NICOL1 (NELL2-interacting cell ontogeny regulator 1) in Homo sapiens

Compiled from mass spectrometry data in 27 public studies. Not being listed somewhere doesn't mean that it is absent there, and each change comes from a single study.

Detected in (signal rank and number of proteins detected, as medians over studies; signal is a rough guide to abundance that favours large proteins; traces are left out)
* cerebrospinal fluid; no. 290 of 920 (15 studies, middle half 240 to 370)

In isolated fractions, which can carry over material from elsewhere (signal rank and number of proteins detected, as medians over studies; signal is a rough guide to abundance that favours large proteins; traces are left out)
* SW480 cells, culture medium; no. 310 of 5100 (1 study)
* cerebrospinal fluid, depleted of abundant proteins; no. 180 of 750 (1 study)
* cerebrospinal fluid, extracellular vesicles; no. 340 of 1300 (1 study)

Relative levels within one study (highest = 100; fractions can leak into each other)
* BT-549 cells 100, HCC1569 cells 84, HCC1187 cells 84, HCC1937 cells 63, down to MCF7 cells 49

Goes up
* amniotic fluid supernatant from human fetal pregnancies; myelomeningocele vs healthy fetuses: quantified only in myelomeningocele (n=18)
* frontal cortex tissue homogenates from human donors; cerebral amyloid angiopathy vs non-demented controls (Braak 0-3): 1.6× (n=5)
* human HEK293T cells; MG132 vs DMSO in cysteine-free medium: 1.7× (n=4)
* human HT-1080 fibrosarcoma cells; elesclomol with CuCl2 vs vehicle (DMSO): 3.1× (n=3)
* human hiPSC-derived Ngn2-induced neurons vs human hiPSCs; Ngn2-induced neurons (18 days) vs hiPSCs: 2.4× (n=2)
* human JMSU1 bladder cancer cells; erdafitinib-resistant vs parental: 1.8× (n=3)
* human TOV-112D ovarian cancer cells treated with transfection reagent; tRNALeu(TAA) transfection vs no tRNA, both with 100 nM camptothecin: 1.8× (n=3)

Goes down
* cerebrospinal fluid from human donors; 1% blood spike-in vs no blood: 8.3× (n=4)
* human HEK293T cells; cysteine-free medium vs complete medium (24 h): 2.2× (n=4)

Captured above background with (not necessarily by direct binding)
* co-immunoprecipitates from transfected human cells; IL-23alpha co-IP vs empty vector, both UV-irradiated: quantified only in IL-23alpha wt UV (n=3)
* anti-myc pull-downs from human HEK293T cells; EMC1-myc (Bpa variants) pull-down vs empty vector control: quantified only in EMC1-myc Bpa (n=4)